# Protein content of human iPSC-derived neurons 24 hours after low-dose human coronavirus 229E infection (rows 1–227 of 8198)

Neurons were made from human KOLF2.1J induced pluripotent stem cells by doxycycline-induced NGN2 expression over 21 days. They were exposed for two hours to human coronavirus 229E at a multiplicity of infection of 0.1 and harvested one day later. HCoV-229E is a common-cold coronavirus that enters cells through aminopeptidase N, and this stock was grown in MRC-5 lung fibroblasts.

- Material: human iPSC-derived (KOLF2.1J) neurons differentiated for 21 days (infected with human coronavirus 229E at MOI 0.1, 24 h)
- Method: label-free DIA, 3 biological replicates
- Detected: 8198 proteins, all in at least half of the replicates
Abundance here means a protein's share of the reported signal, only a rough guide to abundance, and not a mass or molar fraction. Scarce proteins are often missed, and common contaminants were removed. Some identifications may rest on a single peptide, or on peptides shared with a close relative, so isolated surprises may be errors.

Symbol	Accession	Name	Abundance (%)
TUBA3C/TUBA3D/TUBA1A/…	P0DPH7	Tubulin alpha-3C chain	6.7
TUBB4B/TUBB4A/TUBB	P68371	Tubulin beta-4B chain	5
TUBA1A/TUBAL3/TUBA1B/…	Q71U36	Tubulin alpha-1A chain	4.8
TUBB3/TUBB6	Q13509	Tubulin beta-3 chain	4.5
ACTBL2/ACTC1/ACTB/…	Q562R1	Beta-actin-like protein 2	2.7
H2BC5/H2BC17/H2BC11/…	P58876	Histone H2B type 1-D	1.4
INA	Q16352	Alpha-internexin	1.1
TUBB	P07437	Tubulin beta chain	0.96
TUBB2A/TUBB2B	Q13885	Tubulin beta-2A chain	0.78
H4C1	P62805	Histone H4	0.77
PPIA	P62937	Peptidyl-prolyl cis-trans isomerase A	0.72
CRMP1	Q14194	Dihydropyrimidinase-related protein 1	0.7
H2AJ/H2AX/H2AC12/…	Q9BTM1	Histone H2A.J	0.69
H2AZ2/H2AZ1	Q71UI9	Histone H2A.V	0.64
TUBB6	Q9BUF5	Tubulin beta-6 chain	0.64
NEFM	P07197	Neurofilament medium polypeptide	0.57
EEF1A2	Q05639	Elongation factor 1-alpha 2	0.55
YWHAE	P62258	14-3-3 protein epsilon	0.53
DPYSL2	Q16555	Dihydropyrimidinase-related protein 2	0.53
GAPDH	P04406	Glyceraldehyde-3-phosphate dehydrogenase	0.5
HSPA8/HSPA2	P11142	Heat shock cognate 71 kDa protein	0.45
PRDX2	P32119	Peroxiredoxin-2	0.45
NEFL	P07196	Neurofilament light polypeptide	0.43
HSP90AA2P/HSP90AB1/HSP90AB2P/…	Q14568	Heat shock protein HSP 90-alpha A2	0.43
DPYSL3	Q14195	Dihydropyrimidinase-related protein 3	0.42
H3-3A/H3-4/H3C15/…	P84243	Histone H3.3	0.38
YWHAZ	P63104	14-3-3 protein zeta/delta	0.37
TUBA4B	Q9H853	Tubulin-like protein alpha-4B	0.36
MAPT	P10636	Microtubule-associated protein tau	0.36
LDHB	P07195	L-lactate dehydrogenase B chain	0.36
PRDX1	Q06830	Peroxiredoxin-1	0.33
CKB	P12277	Creatine kinase B-type	0.33
HNRNPA2B1	P22626	Heterogeneous nuclear ribonucleoproteins A2/B1	0.33
HNRNPA1	P09651	Heterogeneous nuclear ribonucleoprotein A1	0.32
UCHL1	P09936	Ubiquitin carboxyl-terminal hydrolase isozyme L1	0.32
CFL1/CFL2	P23528	Cofilin-1	0.32
VIM	P08670	Vimentin	0.31
ENO2	P09104	Gamma-enolase	0.31
ATP5F1A	P25705	ATP synthase F(1) complex subunit alpha, mitochondrial	0.3
MAP1B	P46821	Microtubule-associated protein 1B	0.3
EEF1A1/EEF1A1P5	P68104	Elongation factor 1-alpha 1	0.29
ATP5F1B	P06576	ATP synthase F(1) complex subunit beta, mitochondrial	0.29
H1-3/H1-4/H1-2	P16402	Histone H1.3	0.26
PGAM1	P18669	Phosphoglycerate mutase 1	0.26
PGK1	P00558	Phosphoglycerate kinase 1	0.25
SLC25A31/SLC25A5/SLC25A6/…	Q9H0C2	ADP/ATP translocase 4	0.24
PKM	P14618	Pyruvate kinase PKM	0.24
RTN1	Q16799	Reticulon-1	0.24
GDI2	P50395	Rab GDP dissociation inhibitor beta	0.24
YWHAG	P61981	14-3-3 protein gamma	0.22
ACOT7	O00154	Cytosolic acyl coenzyme A thioester hydrolase	0.22
PFN1	P07737	Profilin-1	0.21
MDH1	P40925	Malate dehydrogenase, cytoplasmic	0.2
PRDX5	P30044	Peroxiredoxin-5, mitochondrial	0.2
HNRNPK	P61978	Heterogeneous nuclear ribonucleoprotein K	0.2
GDI1	P31150	Rab GDP dissociation inhibitor alpha	0.2
IDH2	P48735	Isocitrate dehydrogenase [NADP], mitochondrial	0.2
FSCN1	Q16658	Fascin	0.2
DCX	O43602	Neuronal migration protein doublecortin	0.2
GNB1/GNB2	P62873	Guanine nucleotide-binding protein G(I)/G(S)/G(T) subunit beta-1	0.19
DPYSL5	Q9BPU6	Dihydropyrimidinase-related protein 5	0.19
ATP1A3	P13637	Sodium/potassium-transporting ATPase subunit alpha-3	0.18
ATP5MG	O75964	ATP synthase F(0) complex subunit g, mitochondrial	0.18
CLTC/CLTCL1	Q00610	Clathrin heavy chain 1	0.18
ENO1	P06733	Alpha-enolase	0.18
HSP90AA1	P07900	Heat shock protein HSP 90-alpha	0.18
TKT	P29401	Transketolase	0.17
UBA52/RPS27A/UBB/…	P62987	Ubiquitin-ribosomal protein eL40 fusion protein	0.17
IDH1	O75874	Isocitrate dehydrogenase [NADP] cytoplasmic	0.17
SNCG	O76070	Gamma-synuclein	0.17
MAP1LC3B2/MAP1LC3B/MAP1LC3A	A6NCE7	Microtubule-associated protein 1 light chain 3 beta 2	0.16
ARF5	P84085	ADP-ribosylation factor 5	0.16
XPNPEP3	Q9NQH7	Xaa-Pro aminopeptidase 3	0.16
UBA1	P22314	Ubiquitin-like modifier-activating enzyme 1	0.16
GNAO1	P09471	Guanine nucleotide-binding protein G(o) subunit alpha	0.15
ATP5MF	P56134	ATP synthase F(0) complex subunit f, mitochondrial	0.15
TPI1	P60174	Triosephosphate isomerase	0.15
MDH2	P40926	Malate dehydrogenase, mitochondrial	0.15
YWHAQ	P27348	14-3-3 protein theta	0.15
VDAC2	P45880	Non-selective voltage-gated ion channel VDAC2	0.14
HNRNPU	Q00839	Heterogeneous nuclear ribonucleoprotein U	0.14
RAN	P62826	GTP-binding nuclear protein Ran	0.14
PRPH	P41219	Peripherin	0.14
ALDOA	P04075	Fructose-bisphosphate aldolase A	0.13
EEF2	P13639	Elongation factor 2	0.13
EDIL3	O43854	EGF-like repeat and discoidin I-like domain-containing protein 3	0.13
ATP1B1	P05026	Sodium/potassium-transporting ATPase subunit beta-1	0.13
VAT1	Q99536	Synaptic vesicle membrane protein VAT-1 homolog	0.13
HNRNPD	Q14103	Heterogeneous nuclear ribonucleoprotein D0	0.13
RAB1A/RAB1B	P62820	Ras-related protein Rab-1A	0.13
PARK7	Q99497	Parkinson disease protein 7	0.13
VDAC1	P21796	Non-selective voltage-gated ion channel VDAC1	0.13
PEBP1	P30086	Phosphatidylethanolamine-binding protein 1	0.13
EIF4A1	P60842	Eukaryotic initiation factor 4A-I	0.13
HSPA6/HSPA7	P17066	Heat shock 70 kDa protein 6	0.12
KIF20B	Q96Q89	Kinesin-like protein KIF20B	0.12
STXBP1	P61764	Syntaxin-binding protein 1	0.12
VDAC3	Q9Y277	Non-selective voltage-gated ion channel VDAC3	0.12
MACROH2A2	Q9P0M6	Core histone macro-H2A.2	0.12
YWHAB	P31946	14-3-3 protein beta/alpha	0.12
PPP2R1A	P30153	Serine/threonine-protein phosphatase 2A 65 kDa regulatory subunit A alpha isoform	0.12
HNRNPA3	P51991	Heterogeneous nuclear ribonucleoprotein A3	0.12
RAC3/RAC2/RAC1	P60763	Ras-related C3 botulinum toxin substrate 3	0.12
GSTP1	P09211	Glutathione S-transferase P	0.12
SFN	P31947	14-3-3 protein sigma	0.11
SLC25A3	Q00325	Solute carrier family 25 member 3	0.11
RAB10	P61026	Ras-related protein Rab-10	0.11
HK1	P19367	Hexokinase-1	0.11
MT-CO2	P00403	Cytochrome c oxidase subunit 2	0.11
COTL1	Q14019	Coactosin-like protein	0.11
NCAM1	P13591	Neural cell adhesion molecule 1	0.11
VCP	P55072	Transitional endoplasmic reticulum ATPase	0.11
HSP90B1	P14625	Endoplasmin	0.11
GPI	P06744	Glucose-6-phosphate isomerase	0.11
SRSF3	P84103	Serine/arginine-rich splicing factor 3	0.1
HNRNPC	P07910	Heterogeneous nuclear ribonucleoproteins C1/C2	0.1
ACAT2	Q9BWD1	Acetyl-CoA acetyltransferase, cytosolic	0.1
HSPD1	P10809	60 kDa heat shock protein, mitochondrial	0.1
DPYSL4	O14531	Dihydropyrimidinase-related protein 4	0.1
HSPA5	P11021	Endoplasmic reticulum chaperone BiP	0.1
PDIA3	P30101	Protein disulfide-isomerase A3	0.1
PAFAH1B3	Q15102	Platelet-activating factor acetylhydrolase IB subunit alpha1	0.1
RTN4	Q9NQC3	Reticulon-4	0.098
CNTN1	Q12860	Contactin-1	0.098
RUFY3	Q7L099	Protein RUFY3	0.095
RPL27A	P46776	Large ribosomal subunit protein uL15	0.095
CCT8	P50990	T-complex protein 1 subunit theta	0.095
TUBAL3	A6NHL2	Tubulin alpha chain-like 3	0.094
H1-5	P16401	Histone H1.5	0.094
RAB6A	P20340	Ras-related protein Rab-6A	0.094
PYGM/PYGL/PYGB	P11217	Glycogen phosphorylase, muscle form	0.093
ACLY	P53396	ATP-citrate synthase	0.093
DYNC1H1	Q14204	Cytoplasmic dynein 1 heavy chain 1	0.092
PLD3	Q8IV08	5'-3' exonuclease PLD3	0.092
NPM1	P06748	Nucleophosmin	0.092
MATR3	P43243	Matrin-3	0.091
RBP1	P09455	Retinol-binding protein 1	0.091
TUBB4A	P04350	Tubulin beta-4A chain	0.091
PRDX3	P30048	Thioredoxin-dependent peroxide reductase, mitochondrial	0.091
AK1	P00568	Adenylate kinase isoenzyme 1	0.09
WDR1	O75083	WD repeat-containing protein 1	0.089
KATNAL2	Q8IYT4	Katanin p60 ATPase-containing subunit A-like 2	0.089
CAND1	Q86VP6	Cullin-associated NEDD8-dissociated protein 1	0.089
ATP5PO	P48047	ATP synthase peripheral stalk subunit OSCP, mitochondrial	0.089
AKR1A1	P14550	Aldo-keto reductase family 1 member A1	0.088
PPIB	P23284	Peptidyl-prolyl cis-trans isomerase B	0.088
CTSD	P07339	Cathepsin D	0.088
RPS18	P62269	Small ribosomal subunit protein uS13	0.088
NIPSNAP1	Q9BPW8	Protein NipSnap homolog 1	0.087
CLIC1	O00299	Chloride intracellular channel protein 1	0.087
PGD	P52209	6-phosphogluconate dehydrogenase, decarboxylating	0.087
GOT2	P00505	Aspartate aminotransferase, mitochondrial	0.085
PHB2	Q99623	Prohibitin-2	0.084
RAB2A/RAB2B	P61019	Ras-related protein Rab-2A	0.084
FABP5	Q01469	Fatty acid-binding protein 5	0.083
RAB7A	P51149	Ras-related protein Rab-7a	0.083
HSPE1	P61604	10 kDa heat shock protein, mitochondrial	0.082
EEF1G	P26641	Elongation factor 1-gamma	0.082
NME2/NME2P1	P22392	Nucleoside diphosphate kinase B	0.082
MACROH2A1	O75367	Core histone macro-H2A.1	0.081
DDX39B	Q13838	Spliceosome RNA helicase DDX39B	0.081
SLC25A6/SLC25A4	P12236	ADP/ATP translocase 3	0.081
SARS1	P49591	Serine--tRNA ligase, cytoplasmic	0.081
KIF5B/KIF5A/KIF5C	P33176	Kinesin-1 heavy chain	0.081
RPS9	P46781	Small ribosomal subunit protein uS4	0.081
STIP1	P31948	Stress-induced-phosphoprotein 1	0.08
LDHA	P00338	L-lactate dehydrogenase A chain	0.08
CS	O75390	Citrate synthase, mitochondrial	0.08
VAT1L	Q9HCJ6	Synaptic vesicle membrane protein VAT-1 homolog-like	0.08
SRSF1	Q07955	Serine/arginine-rich splicing factor 1	0.08
CCT3	P49368	T-complex protein 1 subunit gamma	0.08
ATP5F1C	P36542	ATP synthase F(1) complex subunit gamma, mitochondrial	0.08
CAPZA2	P47755	F-actin-capping protein subunit alpha-2	0.079
NSF	P46459	Vesicle-fusing ATPase	0.079
CRABP1	P29762	Cellular retinoic acid-binding protein 1	0.079
MAP2	P11137	Microtubule-associated protein 2	0.078
CKMT1A	P12532	Creatine kinase U-type, mitochondrial	0.078
CALM3/CALM1/CALM2	P0DP25	Calmodulin-3	0.078
CAP1	Q01518	Adenylyl cyclase-associated protein 1	0.077
RPL14	P50914	Large ribosomal subunit protein eL14	0.077
YWHAH	Q04917	14-3-3 protein eta	0.077
RPS10/RPS10P5	P46783	Small ribosomal subunit protein eS10	0.077
MIF	P14174	Macrophage migration inhibitory factor	0.077
DCLK1	O15075	Serine/threonine-protein kinase DCLK1	0.077
KRAS	P01116	GTPase KRas	0.077
AKR1B1	P15121	Aldo-keto reductase family 1 member B1	0.076
ATP6V1A	P38606	V-type proton ATPase catalytic subunit A	0.076
DDX5	P17844	Probable ATP-dependent RNA helicase DDX5	0.076
TCP1	P17987	T-complex protein 1 subunit alpha	0.076
RPL4	P36578	Large ribosomal subunit protein uL4	0.073
RAB11A/RAB11B	P62491	Ras-related protein Rab-11A	0.073
PFN2	P35080	Profilin-2	0.072
DNM2/DNM3	P50570	Dynamin-2	0.072
PFKM	P08237	ATP-dependent 6-phosphofructokinase, muscle type	0.072
RPL6	Q02878	Large ribosomal subunit protein eL6	0.072
KPNB1	Q14974	Importin subunit beta-1	0.071
DNM1	Q05193	Dynamin-1	0.071
TUFM	P49411	Elongation factor Tu, mitochondrial	0.071
ARF4	P18085	ADP-ribosylation factor 4	0.071
STMN1	P16949	Stathmin	0.07
FASN	P49327	Fatty acid synthase	0.07
USP5	P45974	Ubiquitin carboxyl-terminal hydrolase 5	0.069
CCT5	P48643	T-complex protein 1 subunit epsilon	0.069
PCBP2	Q15366	Poly(rC)-binding protein 2	0.069
L1CAM	P32004	Neural cell adhesion molecule L1	0.068
STRBP	Q96SI9	Spermatid perinuclear RNA-binding protein	0.068
PPP2CB/PPP2CA	P62714	Serine/threonine-protein phosphatase 2A catalytic subunit beta isoform	0.068
NAPB	Q9H115	Beta-soluble NSF attachment protein	0.068
HSPA4	P34932	Heat shock 70 kDa protein 4	0.067
ATP6V1B2	P21281	V-type proton ATPase subunit B, brain isoform	0.067
IGF2BP1	Q9NZI8	Insulin-like growth factor 2 mRNA-binding protein 1	0.067
ARPC4	P59998	Actin-related protein 2/3 complex subunit 4	0.067
RAB5C	P51148	Ras-related protein Rab-5C	0.067
GAP43	P17677	Neuromodulin	0.067
RPS16	P62249	Small ribosomal subunit protein uS9	0.066
UBE2N	P61088	Ubiquitin-conjugating enzyme E2 N	0.065
RPS3	P23396	Small ribosomal subunit protein uS3	0.065
TAGLN3	Q9UI15	Transgelin-3	0.065
EPB41L1/EPB41L3/EPB41	Q9H4G0	Band 4.1-like protein 1	0.064
SEPTIN3	Q9UH03	Neuronal-specific septin-3	0.064
ARF3/ARF1	P61204	ADP-ribosylation factor 3	0.064
THY1	P04216	Thy-1 membrane glycoprotein	0.064
SFPQ	P23246	Splicing factor, proline- and glutamine-rich	0.064
HNRNPM	P52272	Heterogeneous nuclear ribonucleoprotein M	0.064
NONO	Q15233	Non-POU domain-containing octamer-binding protein	0.064
PRKAR2B	P31323	cAMP-dependent protein kinase type II-beta regulatory subunit	0.064
ADD2	P35612	Beta-adducin	0.063

Even after infection, the most abundant proteins are the neuronal cytoskeleton: tubulins including the neuron-specific beta-3 chain, alpha-internexin, neurofilaments and tau. Glycolytic enzymes and 14-3-3 proteins fill much of the rest of the top of the list.